## Bifunctional dTDP-4-dehydrorhamnose 3,5-epimerase/dTDP-4-dehydrorhamnose reductase-like (LOC107963680), Gossypium hirsutum

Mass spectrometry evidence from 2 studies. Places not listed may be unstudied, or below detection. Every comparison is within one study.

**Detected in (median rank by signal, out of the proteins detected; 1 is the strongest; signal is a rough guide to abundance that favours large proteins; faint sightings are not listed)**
mature pollen	#140 of 4400 (1 study)
pollen, uninucleate microspore stage	#170 of 4400 (1 study)
anther	#150 of 3100 (1 study)
pollen, binucleate microspore stage	#210 of 4500 (1 study)
pollen, tetrad stage	#240 of 4400 (1 study)
leaf	#220 of 3000 (1 study)
pollen	#420 of 810 (1 study)